Felis catus IFI30, Gamma-interferon-inducible lysosomal thiol reductase

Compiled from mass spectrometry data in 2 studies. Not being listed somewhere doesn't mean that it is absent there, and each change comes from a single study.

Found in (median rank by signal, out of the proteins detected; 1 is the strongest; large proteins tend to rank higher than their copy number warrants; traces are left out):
urine; #110 of 200 (1 study)
renal cortex; #1300 of 2600 (1 study)
renal medulla; #1300 of 2400 (1 study)